# Low-density versus normal-density neutrophils in blood of G-CSF-treated human donors (1 to 261 of 784)

Neutrophils from healthy donors treated with G-CSF were split on a density gradient. Low-density cells were taken from the mononuclear layer and normal-density cells from the granulocyte pellet, then both were purified. The low-density fraction is enriched for less mature neutrophils; the study highlights CD98, a partner of amino acid transporters, as a marker of these cells.

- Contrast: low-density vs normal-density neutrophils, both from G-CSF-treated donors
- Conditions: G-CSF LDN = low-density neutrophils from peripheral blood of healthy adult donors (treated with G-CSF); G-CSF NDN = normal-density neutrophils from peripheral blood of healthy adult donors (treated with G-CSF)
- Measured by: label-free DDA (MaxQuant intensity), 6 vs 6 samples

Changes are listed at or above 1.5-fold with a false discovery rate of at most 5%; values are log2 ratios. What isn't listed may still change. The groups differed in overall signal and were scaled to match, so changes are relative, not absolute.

Of 3219 proteins tested, 397 were higher and 387 lower in “G-CSF LDN” than in “G-CSF NDN”.

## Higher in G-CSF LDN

| Symbol | Protein name | Log2 fold change |
| --- | --- | --- |
| MCM5 | DNA replication licensing factor MCM5 | +5.3 |
| LIG1 | DNA ligase 1 | +5.1 |
| TFRC | Transferrin receptor protein 1 | +5.1 |
| MCM7 | DNA replication licensing factor MCM7 | +5.1 |
| IWS1 | Protein IWS1 homolog | +4.8 |
| GTF2I | General transcription factor II-I | +4.8 |
| CEBPE | CCAAT/enhancer-binding protein epsilon | +4.6 |
| TOP2A | DNA topoisomerase 2-alpha | +4.3 |
| NDUFS5 | NADH dehydrogenase [ubiquinone] iron-sulfur protein 5 | +4.3 |
| DDX18 | ATP-dependent RNA helicase DDX18 | +4.1 |
| MCM2 | DNA replication licensing factor MCM2 | +4.0 |
| MCM3 | DNA replication licensing factor MCM3 | +3.9 |
| MCM6 | DNA replication licensing factor MCM6 | +3.9 |
| PARP1 | Poly [ADP-ribose] polymerase 1 | +3.9 |
| CYP51A1 | Lanosterol 14-alpha demethylase | +3.8 |
| MKI67 | Proliferation marker protein Ki-67 | +3.8 |
| NDUFA8 | NADH dehydrogenase [ubiquinone] 1 alpha subcomplex subunit 8 | +3.7 |
| TRMT2A | tRNA (uracil-5-)-methyltransferase homolog A | +3.7 |
| RPL10 | Large ribosomal subunit protein uL16 | +3.7 |
| SNW1 | SNW domain-containing protein 1 | +3.6 |
| FDFT1 | Squalene synthase | +3.5 |
| RPL35A | Large ribosomal subunit protein eL33 | +3.5 |
| GLS | Glutaminase kidney isoform, mitochondrial | +3.5 |
| ALDH18A1 | Delta-1-pyrroline-5-carboxylate synthase | +3.5 |
| MYBBP1A | Myb-binding protein 1A | +3.5 |
| SYNGR1 | Synaptogyrin-1 | +3.4 |
| SRM | Spermidine synthase | +3.4 |
| PWP2 | Periodic tryptophan protein 2 homolog | +3.4 |
| MCM4 | DNA replication licensing factor MCM4 | +3.4 |
| IRF2BP2 | Interferon regulatory factor 2-binding protein 2 | +3.4 |
| MAT2B | Methionine adenosyltransferase 2 subunit beta | +3.3 |
| ABCE1 | ATP-binding cassette sub-family E member 1 | +3.3 |
| DDX21 | Nucleolar RNA helicase 2 | +3.3 |
| DHCR24 | Delta(24)-sterol reductase | +3.2 |
| ERG | Transcriptional regulator ERG | +3.1 |
| CLPB | Mitochondrial disaggregase | +3.1 |
| XPO5 | Exportin-5 | +3.1 |
| KIF4A | Chromosome-associated kinesin KIF4A | +3.1 |
| CSDE1 | Cold shock domain-containing protein E1 | +3.1 |
| MRPL49 | Large ribosomal subunit protein mL49 | +3.0 |
| NAT10 | RNA cytidine acetyltransferase | +3.0 |
| RPS5 | Small ribosomal subunit protein uS7 | +3.0 |
| MANF | Mesencephalic astrocyte-derived neurotrophic factor | +2.9 |
| LRPPRC | Leucine-rich PPR motif-containing protein, mitochondrial | +2.9 |
| RRM1 | Ribonucleoside-diphosphate reductase large subunit | +2.9 |
| RRP12 | RRP12-like protein | +2.8 |
| IKBIP | Inhibitor of nuclear factor kappa-B kinase-interacting protein | +2.8 |
| RSL1D1 | Ribosomal L1 domain-containing protein 1 | +2.8 |
| MSH6 | DNA mismatch repair protein Msh6 | +2.7 |
| PHF6 | PHD finger protein 6 | +2.6 |
| ATAD2 | ATPase family AAA domain-containing protein 2 | +2.6 |
| B4GALT5 | Beta-1,4-galactosyltransferase 5 | +2.6 |
| NOP56 | Nucleolar protein 56 | +2.6 |
| TBL2 | Transducin beta-like protein 2 | +2.6 |
| P3H1 | Prolyl 3-hydroxylase 1 | +2.6 |
| MDC1 | Mediator of DNA damage checkpoint protein 1 | +2.5 |
| SLC27A3 | Long-chain fatty acid transport protein 3 | +2.5 |
| RPL19 | Large ribosomal subunit protein eL19 | +2.5 |
| SLC44A1 | Choline transporter-like protein 1 | +2.5 |
| MRPL47 | Large ribosomal subunit protein uL29m | +2.5 |
| PCM1 | Pericentriolar material 1 protein | +2.4 |
| HAT1 | Histone acetyltransferase type B catalytic subunit | +2.4 |
| RCOR1 | REST corepressor 1 | +2.4 |
| RPL3 | Large ribosomal subunit protein uL3 | +2.4 |
| SUPT6H | Transcription elongation factor SPT6 | +2.4 |
| DUT | Deoxyuridine 5'-triphosphate nucleotidohydrolase, mitochondrial | +2.4 |
| UAP1 | UDP-N-acetylhexosamine pyrophosphorylase | +2.4 |
| RPS20 | Small ribosomal subunit protein uS10 | +2.4 |
| TRIM28 | Transcription intermediary factor 1-beta | +2.3 |
| NASP | Nuclear autoantigenic sperm protein | +2.3 |
| RPL8 | Large ribosomal subunit protein uL2 | +2.3 |
| STAT3 | Signal transducer and activator of transcription 3 | +2.3 |
| TOMM22 | Mitochondrial import receptor subunit TOM22 homolog | +2.3 |
| RPL27 | Large ribosomal subunit protein eL27 | +2.3 |
| CLCC1 | Chloride channel CLIC-like protein 1 | +2.3 |
| SLC3A2 | Amino acid transporter heavy chain SLC3A2 | +2.3 |
| POLR2E | DNA-directed RNA polymerases I, II, and III subunit RPABC1 | +2.3 |
| TRAP1 | Heat shock protein 75 kDa, mitochondrial | +2.3 |
| RPS19 | Small ribosomal subunit protein eS19 | +2.3 |
| RPL23 | Large ribosomal subunit protein uL14 | +2.2 |
| PHGDH | D-3-phosphoglycerate dehydrogenase | +2.2 |
| PPM1G | Protein phosphatase 1G | +2.2 |
| RPS27/RPS27L | Small ribosomal subunit protein eS27 | +2.2 |
| MRPS18B | Small ribosomal subunit protein mS40 | +2.2 |
| RPL24 | Large ribosomal subunit protein eL24 | +2.2 |
| FBXO9 | F-box only protein 9 | +2.2 |
| HEATR1 | HEAT repeat-containing protein 1 | +2.2 |
| YBX3 | Y-box-binding protein 3 | +2.2 |
| HSPBP1 | Hsp70-binding protein 1 | +2.2 |
| CASP2 | Caspase-2 | +2.2 |
| UROD | Uroporphyrinogen decarboxylase | +2.2 |
| UHRF1 | E3 ubiquitin-protein ligase UHRF1 | +2.2 |
| GMPS | GMP synthase [glutamine-hydrolyzing] | +2.1 |
| HCCS | Holocytochrome c-type synthase | +2.1 |
| BTF3 | Transcription factor BTF3 | +2.1 |
| TCEA1 | Transcription elongation factor A protein 1 | +2.1 |
| SMC4 | Structural maintenance of chromosomes protein 4 | +2.1 |
| SHMT2 | Serine hydroxymethyltransferase, mitochondrial | +2.1 |
| CAPRIN1 | Caprin-1 | +2.1 |
| ACSS1 | Acetyl-coenzyme A synthetase 2-like, mitochondrial | +2.0 |
| APOD | Apolipoprotein D | +2.0 |
| TM9SF3 | Transmembrane 9 superfamily member 3 | +2.0 |
| PSAT1 | Phosphoserine aminotransferase | +2.0 |
| SUMF2 | Inactive C-alpha-formylglycine-generating enzyme 2 | +2.0 |
| RPS6 | Small ribosomal subunit protein eS6 | +2.0 |
| FTO | Alpha-ketoglutarate-dependent dioxygenase FTO | +2.0 |
| GRPEL1 | GrpE protein homolog 1, mitochondrial | +2.0 |
| BAZ1A | Bromodomain adjacent to zinc finger domain protein 1A | +2.0 |
| SUPT16H | FACT complex subunit SPT16 | +2.0 |
| SEL1L | Protein sel-1 homolog 1 | +1.9 |
| FSTL3 | Follistatin-related protein 3 | +1.9 |
| STOML2 | Stomatin-like protein 2, mitochondrial | +1.9 |
| RPS4X | Small ribosomal subunit protein eS4, X isoform | +1.9 |
| RPL17 | Large ribosomal subunit protein uL22 | +1.9 |
| DDX23 | Probable ATP-dependent RNA helicase DDX23 | +1.9 |

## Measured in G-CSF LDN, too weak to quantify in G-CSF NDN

| Symbol | Name | Replicates detected |
| --- | --- | --- |
| RRM2 | Ribonucleoside-diphosphate reductase subunit M2 | 6/6 |
| KPNA2 | Importin subunit alpha-1 | 6/6 |
| MRPL44 | Large ribosomal subunit protein mL44 | 5/6 |
| JAK3 | Tyrosine-protein kinase JAK3 | 5/6 |
| DBR1 | Lariat debranching enzyme | 5/6 |
| SEH1L | Nucleoporin SEH1 | 5/6 |
| DERL1 | Derlin-1 | 6/6 |
| MRPS22 | Small ribosomal subunit protein mS22 | 6/6 |
| ENTPD7 | Ectonucleoside triphosphate diphosphohydrolase 7 | 5/6 |
| RRP1B | Ribosomal RNA processing protein 1 homolog B | 6/6 |
| TEX264 | Testis-expressed protein 264 | 6/6 |
| TBL3 | Transducin beta-like protein 3 | 6/6 |
| TFCP2/TFCP2L1 | Alpha-globin transcription factor CP2 | 5/6 |
| SMARCC1 | SWI/SNF complex subunit SMARCC1 | 6/6 |
| FTSJ3 | pre-rRNA 2'-O-ribose RNA methyltransferase FTSJ3 | 6/6 |
| WDHD1 | WD repeat and HMG-box DNA-binding protein 1 | 6/6 |
| NCAPD3 | Condensin-2 complex subunit D3 | 5/6 |
| USP48 | Ubiquitin carboxyl-terminal hydrolase 48 | 5/6 |
| ELP3 | Elongator complex protein 3 | 5/6 |
| NOC2L | Nucleolar complex protein 2 homolog | 6/6 |
| TMEM87A | Transmembrane protein 87A | 5/6 |
| EVL | Ena/VASP-like protein | 5/6 |
| INTS12 | Integrator complex subunit 12 | 5/6 |
| RIF1 | Telomere-associated protein RIF1 | 6/6 |
| CIZ1 | Cip1-interacting zinc finger protein | 5/6 |
| SLC1A4 | Neutral amino acid transporter A | 6/6 |
| PTPN18 | Tyrosine-protein phosphatase non-receptor type 18 | 5/6 |
| BYSL | Bystin | 6/6 |

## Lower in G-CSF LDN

| Gene | Protein | Log2 fold change |
| --- | --- | --- |
| ITGAX | Integrin alpha-X | -6.0 |
| CXCR2 | C-X-C chemokine receptor type 2 | -5.4 |
| CAMP | Cathelicidin antimicrobial peptide | -5.3 |
| NAIP | Baculoviral IAP repeat-containing protein 1 | -5.0 |
| FTH1 | Ferritin heavy chain | -5.0 |
| STEAP4 | Metalloreductase STEAP4 | -4.5 |
| MYOF | Myoferlin | -4.5 |
| FCGR2A | Low affinity immunoglobulin gamma Fc region receptor II-a | -4.3 |
| LRRC25 | Leucine-rich repeat-containing protein 25 | -3.9 |
| GBP2 | Guanylate-binding protein 2 | -3.9 |
| ALOX15 | Polyunsaturated fatty acid lipoxygenase ALOX15 | -3.8 |
| LILRB3 | Leukocyte immunoglobulin like receptor B3 | -3.8 |
| ARHGAP27 | Rho GTPase-activating protein 27 | -3.7 |
| TBC1D2 | TBC1 domain family member 2A | -3.7 |
| QKI | KH domain-containing RNA-binding protein QKI | -3.7 |
| MX2 | Interferon-induced GTP-binding protein Mx2 | -3.7 |
| PLXNC1 | Plexin-C1 | -3.6 |
| CD55 | Complement decay-accelerating factor | -3.6 |
| MGLL | Monoglyceride lipase | -3.6 |
| C5AR1 | C5a anaphylatoxin chemotactic receptor 1 | -3.6 |
| NAMPT | Nicotinamide phosphoribosyltransferase | -3.6 |
| IL1RN | Interleukin-1 receptor antagonist protein | -3.6 |
| CR1 | Complement receptor type 1 | -3.5 |
| SOD2 | Superoxide dismutase [Mn], mitochondrial | -3.5 |
| MMP9 | Matrix metalloproteinase-9 | -3.5 |
| CTSH | Pro-cathepsin H | -3.5 |
| VNN1 | Pantetheinase | -3.5 |
| VNN2 | Pantetheine hydrolase VNN2 | -3.5 |
| CD14 | Monocyte differentiation antigen CD14 | -3.4 |
| SYNJ2 | Synaptojanin-2 | -3.4 |
| HIP1 | Huntingtin-interacting protein 1 | -3.4 |
| FCGR3B | Low affinity immunoglobulin gamma Fc region receptor III-B | -3.4 |
| JAML | Junctional adhesion molecule-like | -3.3 |
| DDAH2 | Putative hydrolase DDAH2 | -3.3 |
| HDHD2 | Haloacid dehalogenase-like hydrolase domain-containing protein 2 | -3.2 |
| TNFRSF1B | Tumor necrosis factor receptor superfamily member 1B | -3.2 |
| OLR1 | Oxidized low-density lipoprotein receptor 1 | -3.2 |
| FGL2 | Fibroleukin | -3.1 |
| ACSL4 | Long-chain-fatty-acid--CoA ligase 4 | -3.1 |
| SULT1A1/SULT1A2/SULT1A4/… | Sulfotransferase 1A1 | -3.0 |
| ITM2B | Integral membrane protein 2B | -3.0 |
| TXNIP | Thioredoxin-interacting protein | -3.0 |
| PPP1R12B | Protein phosphatase 1 regulatory subunit 12B | -3.0 |
| WDFY3 | WD repeat and FYVE domain-containing protein 3 | -2.9 |
| ALPL | Alkaline phosphatase, tissue-nonspecific isozyme | -2.9 |
| CA4 | Carbonic anhydrase 4 | -2.9 |
| CASP4 | Caspase-4 | -2.9 |
| HDDC2 | 5'-deoxynucleotidase HDDC2 | -2.9 |
| LILRA3 | Leukocyte immunoglobulin-like receptor subfamily A member 3 | -2.9 |
| PLBD1 | Phospholipase B-like 1 | -2.9 |
| KCTD12 | BTB/POZ domain-containing protein KCTD12 | -2.9 |
| CRISP3 | Cysteine-rich secretory protein 3 | -2.9 |
| DEFA3/DEFA1 | Neutrophil defensin 3 | -2.8 |
| ANPEP | Aminopeptidase N | -2.8 |
| CLC | Galectin-10 | -2.7 |
| ARSA | Arylsulfatase A | -2.7 |
| TYMP | Thymidine phosphorylase | -2.7 |
| PLAUR | Urokinase plasminogen activator surface receptor | -2.6 |
| AGA | N(4)-(beta-N-acetylglucosaminyl)-L-asparaginase | -2.6 |
| OPLAH | 5-oxoprolinase | -2.6 |
| SH3GLB1 | Endophilin-B1 | -2.6 |
| SCRN2 | Secernin-2 | -2.6 |
| GLUL | Glutamine synthetase | -2.6 |
| TIMP2 | Metalloproteinase inhibitor 2 | -2.6 |
| SULT1B1 | Sulfotransferase 1B1 | -2.6 |
| RIPOR2 | Rho family-interacting cell polarization regulator 2 | -2.6 |
| ORM1 | Alpha-1-acid glycoprotein 1 | -2.5 |
| MGAM | Maltase-glucoamylase | -2.5 |
| CPPED1 | Serine/threonine-protein phosphatase CPPED1 | -2.5 |
| MMP25 | Matrix metalloproteinase-25 | -2.5 |
| RETN | Resistin | -2.5 |
| CASP1 | Caspase-1 | -2.5 |
| PSD4 | PH and SEC7 domain-containing protein 4 | -2.5 |
| IFI30 | Gamma-interferon-inducible lysosomal thiol reductase | -2.4 |
| FADD | FAS-associated death domain protein | -2.4 |
| PLCL2 | Inactive phospholipase C-like protein 2 | -2.4 |
| PTX3 | Pentraxin-related protein PTX3 | -2.4 |
| PFKFB2 | 6-phosphofructo-2-kinase/fructose-2,6-bisphosphatase 2 | -2.3 |
| UTRN | Utrophin | -2.3 |
| CD300LF | CMRF35-like molecule 1 | -2.3 |
| RASGRP4 | RAS guanyl-releasing protein 4 | -2.3 |
| PITPNA | Phosphatidylinositol transfer protein alpha isoform | -2.2 |
| MEFV | Pyrin | -2.2 |
| ITGAM | Integrin alpha-M | -2.2 |
| TLR8 | Toll-like receptor 8 | -2.2 |
| GNA13 | Guanine nucleotide-binding protein subunit alpha-13 | -2.2 |
| CD48 | CD48 antigen | -2.2 |
| PITHD1 | PITH domain-containing protein 1 | -2.2 |
| ALB | Albumin | -2.2 |
| EMILIN2 | EMILIN-2 | -2.2 |
| FCGRT | IgG receptor FcRn large subunit p51 | -2.2 |
| MYO5A | Unconventional myosin-Va | -2.2 |
| RAB4B | Ras-related protein Rab-4B | -2.2 |
| ATP11B | Phospholipid-transporting ATPase IF | -2.2 |
| PTPRJ | Receptor-type tyrosine-protein phosphatase eta | -2.1 |
| SLC44A2 | Choline transporter-like protein 2 | -2.1 |
| LILRA6 | Leukocyte immunoglobulin-like receptor subfamily A member 6 | -2.1 |
| FGR | Tyrosine-protein kinase Fgr | -2.1 |
| ALDH3B1 | Aldehyde dehydrogenase family 3 member B1 | -2.1 |
| STX3 | Syntaxin-3 | -2.1 |
| ITPRIP | Inositol 1,4,5-trisphosphate receptor-interacting protein | -2.0 |
| SIRPA/SIRPB1 | Tyrosine-protein phosphatase non-receptor type substrate 1 | -2.0 |
| RGS14 | Regulator of G-protein signaling 14 | -2.0 |
| SLC12A6 | Solute carrier family 12 member 6 | -2.0 |
| LGALS1 | Galectin-1 | -2.0 |
| ABI1 | Abl interactor 1 | -2.0 |
| VPS41 | Vacuolar protein sorting-associated protein 41 homolog | -2.0 |
| LSP1 | Lymphocyte-specific protein 1 | -2.0 |
| NCF1/NCF1B/NCF1C | Neutrophil cytosol factor 1 | -2.0 |
| CD44 | CD44 antigen | -2.0 |
| MAPK3 | Mitogen-activated protein kinase 3 | -2.0 |
| SMAP2 | Stromal membrane-associated protein 2 | -2.0 |
| LTF | Lactotransferrin | -2.0 |
| CARD16 | Caspase recruitment domain-containing protein 16 | -2.0 |
| SRGN | Serglycin | -2.0 |

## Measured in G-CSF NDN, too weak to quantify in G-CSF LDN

| Symbol | Name | Replicates detected |
| --- | --- | --- |
| SIGLEC10 | Sialic acid-binding Ig-like lectin 10 | 6/6 |
| CASP8 | Caspase-8 | 6/6 |
| CRISPLD2 | Cysteine-rich secretory protein LCCL domain-containing 2 | 5/6 |

DNA replication and proliferation proteins (MCM2–7, Ki-67, topoisomerase 2-alpha, DNA ligase 1), the transferrin receptor and C/EBP-epsilon are higher in low-density cells, consistent with myelocyte-like precursors. Receptors and granule proteins of mature neutrophils, including CXCR2, C5a receptor, complement receptor 1, cathelicidin, MMP9 and lactotransferrin, are lower. Ribosomal proteins and mitochondrial complex I subunits also rise, which fits higher biosynthetic and respiratory capacity.